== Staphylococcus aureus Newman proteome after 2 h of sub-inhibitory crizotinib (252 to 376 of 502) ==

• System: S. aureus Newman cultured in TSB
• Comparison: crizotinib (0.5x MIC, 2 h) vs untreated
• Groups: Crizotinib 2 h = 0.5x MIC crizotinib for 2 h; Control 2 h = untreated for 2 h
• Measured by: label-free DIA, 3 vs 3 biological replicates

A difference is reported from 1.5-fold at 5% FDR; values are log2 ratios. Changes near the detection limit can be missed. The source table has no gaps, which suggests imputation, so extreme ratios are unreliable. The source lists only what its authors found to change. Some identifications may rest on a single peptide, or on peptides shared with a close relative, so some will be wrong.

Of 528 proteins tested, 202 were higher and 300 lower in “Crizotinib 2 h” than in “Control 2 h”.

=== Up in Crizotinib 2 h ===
{"gene_name": "ureG", "accession": "A6QJD3", "description": "Urease accessory protein UreG", "log2_ratio": "+0.8"}
{"gene_name": "mnhD1", "accession": "A6QFF9", "description": "Na(+)/H(+) antiporter subunit D1", "log2_ratio": "+0.8"}
{"gene_name": "NWMN_0642", "accession": "A0A0H3K6N1", "description": "Uncharacterized protein", "log2_ratio": "+0.8"}
{"gene_name": "poxB", "accession": "A0A0H3KIX5", "description": "Pyruvate oxidase", "log2_ratio": "+0.8"}
{"gene_name": "NWMN_2353", "accession": "A0A0H3KAB0", "description": "ABC transporter, ATP-binding protein", "log2_ratio": "+0.8"}
{"gene_name": "mtlD", "accession": "A6QJ00", "description": "Mannitol-1-phosphate 5-dehydrogenase", "log2_ratio": "+0.8"}
{"gene_name": "NWMN_1552", "accession": "A0A0H3K8W7", "description": "Uncharacterized protein", "log2_ratio": "+0.8"}
{"gene_name": "NWMN_1525", "accession": "A0A0H3K8V4", "description": "Bacterial luciferase family protein", "log2_ratio": "+0.8"}
{"gene_name": "NWMN_0650", "accession": "A6QEZ0", "description": "UPF0178 protein NWMN_0650", "log2_ratio": "+0.8"}
{"gene_name": "NWMN_1663", "accession": "A0A0H3K928", "description": "Uncharacterized protein", "log2_ratio": "+0.8"}
{"gene_name": "spsA", "accession": "A0A0H3K7S6", "description": "Signal peptidase I", "log2_ratio": "+0.8"}
{"gene_name": "argG", "accession": "A6QFH2", "description": "Argininosuccinate synthase", "log2_ratio": "+0.8"}
{"gene_name": "tarI", "accession": "A0A0H3KDQ2", "description": "Ribitol-5-phosphate cytidylyltransferase", "log2_ratio": "+0.8"}
{"gene_name": "fabZ", "accession": "A6QIU3", "description": "3-hydroxyacyl-[acyl-carrier-protein] dehydratase FabZ", "log2_ratio": "+0.8"}
{"gene_name": "NWMN_0383", "accession": "A0A0H3KAV0", "description": "Endoribonuclease MazF", "log2_ratio": "+0.8"}
{"gene_name": "NWMN_0795", "accession": "A0A0H3KBP9", "description": "Uncharacterized protein", "log2_ratio": "+0.8"}
{"gene_name": "NWMN_2103", "accession": "A0A0H3K9W1", "description": "DUF3885 domain-containing protein", "log2_ratio": "+0.8"}
{"gene_name": "lpl8nm", "accession": "A0A0H3K6B5", "description": "Staphylococcal tandem lipoprotein", "log2_ratio": "+0.8"}
{"gene_name": "NWMN_1331", "accession": "A0A0H3KGF0", "description": "Acetyltransferase, GNAT family protein", "log2_ratio": "+0.8"}
{"gene_name": "NWMN_0690", "accession": "A0A0H3K7J7", "description": "Carnitine transport ATP-binding protein OpuCA", "log2_ratio": "+0.8"}
{"gene_name": "NWMN_0485", "accession": "A0A0H3K763", "description": "UvrB/UvrC motif domain protein", "log2_ratio": "+0.8"}
{"gene_name": "nth", "accession": "A0A0H3KGH8", "description": "Endonuclease III", "log2_ratio": "+0.8"}
{"gene_name": "mvaD", "accession": "A0A0H3K6I2", "description": "diphosphomevalonate decarboxylase", "log2_ratio": "+0.8"}
{"gene_name": "NWMN_0948", "accession": "A0A0H3KFN5", "description": "Uncharacterized protein", "log2_ratio": "+0.8"}
{"gene_name": "NWMN_0192", "accession": "A0A0H3KA99", "description": "Glycosyl transferase group 2 family protein", "log2_ratio": "+0.8"}
{"gene_name": "NWMN_0447", "accession": "A0A0H3K740", "description": "Uncharacterized protein", "log2_ratio": "+0.8"}
{"gene_name": "NWMN_0282", "accession": "A0A0H3KDQ5", "description": "YopX protein domain-containing protein", "log2_ratio": "+0.8"}
{"gene_name": "NWMN_0731", "accession": "A0A0H3K6S9", "description": "TPR domain protein", "log2_ratio": "+0.8"}
{"gene_name": "prsA", "accession": "A6QI23", "description": "Foldase protein PrsA", "log2_ratio": "+0.8"}
{"gene_name": "NWMN_0188", "accession": "A0A0H3K6J0", "description": "Uncharacterized protein", "log2_ratio": "+0.7"}
{"gene_name": "malA", "accession": "A0A0H3K8Q6", "description": "Alpha-amylase", "log2_ratio": "+0.7"}
{"gene_name": "dltA", "accession": "A6QFE3", "description": "D-alanine--D-alanyl carrier protein ligase", "log2_ratio": "+0.7"}
{"gene_name": "NWMN_0926", "accession": "A0A0H3KC16", "description": "Teichoic acid D-alanine hydrolase", "log2_ratio": "+0.7"}
{"gene_name": "NWMN_0070", "accession": "A0A0H3K636", "description": "Uncharacterized protein", "log2_ratio": "+0.7"}
{"gene_name": "NWMN_1855", "accession": "A0A0H3KHK9", "description": "Rhamnogalacturonase A/B/Epimerase-like pectate lyase domain-containing protein", "log2_ratio": "+0.7"}
{"gene_name": "NWMN_2352", "accession": "A0A0H3KAE9", "description": "Uncharacterized protein", "log2_ratio": "+0.7"}
{"gene_name": "NWMN_2354", "accession": "A0A0H3KEZ7", "description": "Glutamyl-aminopeptidase", "log2_ratio": "+0.7"}
{"gene_name": "NWMN_2392", "accession": "A0A0H3KAI3", "description": "YSIRK-type signal peptide-containing protein", "log2_ratio": "+0.7"}
{"gene_name": "NWMN_1824", "accession": "A0A0H3K9F6", "description": "Uncharacterized protein", "log2_ratio": "+0.7"}
{"gene_name": "rplR", "accession": "A6QJ76", "description": "Large ribosomal subunit protein uL18", "log2_ratio": "+0.7"}
{"gene_name": "NWMN_1253", "accession": "A0A0H3K8I2", "description": "UPF0291 protein NWMN_1253", "log2_ratio": "+0.7"}
{"gene_name": "adk", "accession": "A0A0H3K9W6", "description": "Adenylate kinase", "log2_ratio": "+0.7"}
{"gene_name": "NWMN_0284", "accession": "A0A0H3K6Q8", "description": "dUTPase", "log2_ratio": "+0.7"}
{"gene_name": "NWMN_1991", "accession": "A0A0H3K9R5", "description": "Cytosolic protein", "log2_ratio": "+0.7"}
{"gene_name": "hemN", "accession": "A0A0H3KD09", "description": "Heme chaperone HemW", "log2_ratio": "+0.7"}
{"gene_name": "NWMN_1616", "accession": "A0A0H3K8Z8", "description": "Aminotransferase, class V", "log2_ratio": "+0.7"}
{"gene_name": "hssS", "accession": "A6QJK4", "description": "Heme sensor protein HssS", "log2_ratio": "+0.7"}
{"gene_name": "cysM", "accession": "A0A0H3KAY8", "description": "cysteine synthase", "log2_ratio": "+0.7"}
{"gene_name": "NWMN_2305", "accession": "A0A0H3KEU4", "description": "Activator of Hsp90 ATPase homologue 1/2-like C-terminal domain-containing protein", "log2_ratio": "+0.7"}
{"gene_name": "NWMN_0028", "accession": "A0A0H3K9V0", "description": "Metallo-beta-lactamase superfamily protein", "log2_ratio": "+0.7"}
{"gene_name": "NWMN_0250", "accession": "A0A0H3K6N2", "description": "Putative hemin transport system permease protein HrtB", "log2_ratio": "+0.7"}
{"gene_name": "divIC", "accession": "A0A0H3K6E6", "description": "Cell-division initiation protein", "log2_ratio": "+0.7"}
{"gene_name": "NWMN_2376", "accession": "A0A0H3KIR9", "description": "Uncharacterized protein", "log2_ratio": "+0.7"}
{"gene_name": "NWMN_2596", "accession": "A0A0H3KAT2", "description": "N-acetyltransferase family protein", "log2_ratio": "+0.7"}
{"gene_name": "NWMN_2229", "accession": "A0A0H3KEP6", "description": "Oxidoreductase, short chain dehydrogenase/reductase family protein", "log2_ratio": "+0.7"}
{"gene_name": "sdhB", "accession": "A0A0H3KF51", "description": "L-serine deaminase", "log2_ratio": "+0.7"}
{"gene_name": "glmM", "accession": "A6QJ02", "description": "Phosphoglucosamine mutase", "log2_ratio": "+0.7"}
{"gene_name": "accC", "accession": "A0A0H3KD25", "description": "Acetyl-CoA biotin carboxylase", "log2_ratio": "+0.7"}
{"gene_name": "NWMN_1321", "accession": "A0A0H3K8L3", "description": "von Willebrand factor, type A", "log2_ratio": "+0.7"}
{"gene_name": "potA", "accession": "A0A0H3K7E2", "description": "Spermidine/putrescine ABC transporter, ATP-binding protein", "log2_ratio": "+0.7"}
{"gene_name": "NWMN_1845", "accession": "A0A0H3K9F0", "description": "Uncharacterized protein", "log2_ratio": "+0.7"}
{"gene_name": "mnmG", "accession": "A6QKK1", "description": "tRNA uridine 5-carboxymethylaminomethyl modification enzyme MnmG", "log2_ratio": "+0.7"}
{"gene_name": "NWMN_2415", "accession": "A0A0H3KF38", "description": "Branched-chain amino acid transport system II carrier protein", "log2_ratio": "+0.6"}

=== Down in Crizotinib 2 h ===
{"gene_name": "opuCC", "accession": "A0A0H3KAC9", "protein": "Glycine betaine/carnitine/choline ABC transporter", "log2_ratio": -1.2}
{"gene_name": "lysP", "accession": "A0A0H3K8P2", "protein": "Lysine-specific permease", "log2_ratio": -1.2}
{"gene_name": "pykA", "accession": "A0A0H3K8Q4", "protein": "Pyruvate kinase", "log2_ratio": -1.2}
{"gene_name": "NWMN_2489", "accession": "A0A0H3KJ14", "protein": "Uncharacterized protein", "log2_ratio": -1.2}
{"gene_name": "srrB", "accession": "A0A0H3K8M3", "protein": "Sensor protein SrrB", "log2_ratio": -1.2}
{"gene_name": "NWMN_1978", "accession": "A0A0H3KHX0", "protein": "YdbS-like PH domain-containing protein", "log2_ratio": -1.2}
{"gene_name": "NWMN_0757", "accession": "A0A0H3K7N7", "protein": "Secreted von Willebrand factor-binding protein", "log2_ratio": -1.2}
{"gene_name": "nrdF", "accession": "A0A0H3K6R4", "protein": "ribonucleoside-diphosphate reductase", "log2_ratio": -1.2}
{"gene_name": "NWMN_0581", "accession": "A0A0H3K6J6", "protein": "Iron compound ABC transporter, iron compound-binding protein", "log2_ratio": -1.2}
{"gene_name": "srrA", "accession": "A0A0H3KGL8", "protein": "Transcriptional regulatory protein SrrA", "log2_ratio": -1.2}
{"gene_name": "hemY", "accession": "A0A0H3K8Y5", "protein": "Coproporphyrinogen III oxidase", "log2_ratio": -1.2}
{"gene_name": "NWMN_0873", "accession": "A0A0H3K749", "protein": "Protozoan/cyanobacterial globin family protein", "log2_ratio": -1.2}
{"gene_name": "NWMN_1438", "accession": "A0A0H3K8R8", "protein": "Uncharacterized protein", "log2_ratio": -1.2}
{"gene_name": "NWMN_2116", "accession": "A0A0H3KI73", "protein": "Uncharacterized protein", "log2_ratio": -1.2}
{"gene_name": "NWMN_1749", "accession": "A0A0H3KDK9", "protein": "Glutamine transport ATP-binding protein", "log2_ratio": -1.1}
{"gene_name": "NWMN_1921", "accession": "A0A0H3KDZ7", "protein": "Phage cI-like repressor", "log2_ratio": -1.1}
{"gene_name": "moaB", "accession": "A0A0H3K9Z2", "protein": "Molybdenum cofactor biosynthesis protein B", "log2_ratio": -1.1}
{"gene_name": "purC", "accession": "A6QFS5", "protein": "Phosphoribosylaminoimidazole-succinocarboxamide synthase", "log2_ratio": -1.1}
{"gene_name": "pgi", "accession": "A6QFH3", "protein": "Glucose-6-phosphate isomerase", "log2_ratio": -1.1}
{"gene_name": "ssl10", "accession": "A0A0H3K6Z9", "protein": "Staphylococcal superantigen-like 10", "log2_ratio": -1.1}
{"gene_name": "NWMN_1867", "accession": "A0A0H3K9G3", "protein": "ABC transporter ATP-binding protein", "log2_ratio": -1.1}
{"gene_name": "azoR", "accession": "A0A0H3K5R6", "protein": "FMN dependent NADH:quinone oxidoreductase", "log2_ratio": -1.1}
{"gene_name": "NWMN_0753", "accession": "A0A0H3K6U8", "protein": "DUF5067 domain-containing protein", "log2_ratio": -1.1}
{"gene_name": "NWMN_1954", "accession": "A0A0H3K9N2", "protein": "ABC transporter, ATP-binding protein", "log2_ratio": -1.1}
{"gene_name": "NWMN_1210", "accession": "A0A0H3KG67", "protein": "Hydrolase", "log2_ratio": -1.1}
{"gene_name": "NWMN_2335", "accession": "A0A0H3KAC0", "protein": "Uncharacterized protein", "log2_ratio": -1.1}
{"gene_name": "pyrE", "accession": "A0A0H3KCC6", "protein": "Orotate phosphoribosyltransferase", "log2_ratio": -1.1}
{"gene_name": "NWMN_2107", "accession": "A0A0H3K9V2", "protein": "lysostaphin", "log2_ratio": -1.1}
{"gene_name": "aroK", "accession": "A6QH82", "protein": "Shikimate kinase", "log2_ratio": -1.1}
{"gene_name": "NWMN_1518", "accession": "A6QHF8", "protein": "UPF0297 protein NWMN_1518", "log2_ratio": -1.1}
{"gene_name": "gntR", "accession": "A0A0H3KAE7", "protein": "Gluconate operon transcriptional repressor", "log2_ratio": -1.1}
{"gene_name": "nupC", "accession": "A0A0H3K753", "protein": "Pyrimidine nucleoside transport protein", "log2_ratio": -1.1}
{"gene_name": "NWMN_2245", "accession": "A6QJI5", "protein": "Putative 3-methyladenine DNA glycosylase", "log2_ratio": -1.0}
{"gene_name": "NWMN_0647", "accession": "A0A0H3K6N5", "protein": "Uncharacterized protein", "log2_ratio": -1.0}
{"gene_name": "sdrC", "accession": "O86487", "protein": "Serine-aspartate repeat-containing protein C", "log2_ratio": -1.0}
{"gene_name": "mqo", "accession": "A0A0H3KJ25", "protein": "Probable malate:quinone oxidoreductase", "log2_ratio": -1.0}
{"gene_name": "NWMN_0800", "accession": "A0A0H3K7Q5", "protein": "Acid sugar phosphatase", "log2_ratio": -1.0}
{"gene_name": "ackA", "accession": "A6QHP5", "protein": "Acetate kinase", "log2_ratio": -1.0}
{"gene_name": "NWMN_0666", "accession": "A0A0H3KBF9", "protein": "Cys-tRNA(Pro)/Cys-tRNA(Cys) deacylase", "log2_ratio": -1.0}
{"gene_name": "miaA", "accession": "A6QGK1", "protein": "tRNA dimethylallyltransferase", "log2_ratio": -1.0}
{"gene_name": "NWMN_0768", "accession": "A0A0H3K7P2", "protein": "Histidine phosphatase family protein", "log2_ratio": -1.0}
{"gene_name": "hisS", "accession": "A6QHH3", "protein": "Histidine--tRNA ligase", "log2_ratio": -1.0}
{"gene_name": "NWMN_0949", "accession": "A0A0H3K7D0", "protein": "Phosphocarrier protein HPr", "log2_ratio": -1.0}
{"gene_name": "nreB", "accession": "A6QJN2", "protein": "Oxygen sensor histidine kinase NreB", "log2_ratio": -1.0}
{"gene_name": "NWMN_2309", "accession": "A0A0H3KA86", "protein": "DUF4467 domain-containing protein", "log2_ratio": -1.0}
{"gene_name": "esaA", "accession": "P0C049", "protein": "Type VII secretion system accessory factor EsaA", "log2_ratio": -1.0}
{"gene_name": "atpC", "accession": "A6QIU6", "protein": "ATP synthase epsilon chain", "log2_ratio": -1.0}
{"gene_name": "gapR", "accession": "A0A0H3K7L1", "protein": "Glycolytic operon regulator", "log2_ratio": -1.0}
{"gene_name": "NWMN_0656", "accession": "A0A0H3KBF4", "protein": "Cobalamin synthesis protein, P47K family protein", "log2_ratio": -1.0}
{"gene_name": "cspB", "accession": "A0A0H3KB01", "protein": "Cold shock protein CspA", "log2_ratio": -1.0}
{"gene_name": "NWMN_0688", "accession": "A0A0H3K7H8", "protein": "ABC transporter, ATP-binding protein", "log2_ratio": -1.0}
{"gene_name": "NWMN_1275", "accession": "A0A0H3K8G2", "protein": "Tautomerase", "log2_ratio": -1.0}
{"gene_name": "NWMN_1630", "accession": "A0A0H3K927", "protein": "DAHP synthetase-chorismate mutase", "log2_ratio": -1.0}
{"gene_name": "serA", "accession": "A0A0H3KDB7", "protein": "D-3-phosphoglycerate dehydrogenase", "log2_ratio": -1.0}
{"gene_name": "asnS", "accession": "A6QH05", "protein": "Asparagine--tRNA ligase", "log2_ratio": -1.0}
{"gene_name": "msrA", "accession": "A0A0H3KCQ9", "protein": "Peptide methionine sulfoxide reductase MsrA", "log2_ratio": -1.0}
{"gene_name": "NWMN_0850", "accession": "A0A0H3KFD6", "protein": "Uncharacterized protein", "log2_ratio": -1.0}
{"gene_name": "nadC", "accession": "A0A0H3K9A0", "protein": "Nicotinate phosphoribosyltransferase", "log2_ratio": -1.0}
{"gene_name": "qoxB", "accession": "A0A0H3K7B6", "protein": "Quinol oxidase subunit 1", "log2_ratio": -1.0}
{"gene_name": "NWMN_1736", "accession": "A0A0H3K974", "protein": "Uncharacterized protein", "log2_ratio": -1.0}
{"gene_name": "modA", "accession": "A0A0H3K9Z9", "protein": "Molybdenum ABC transporter, periplasmic molybdate-binding protein", "log2_ratio": -1.0}
{"gene_name": "sarV", "accession": "A0A0H3K9Y8", "protein": "Staphylococcal accessory regulator V", "log2_ratio": -1.0}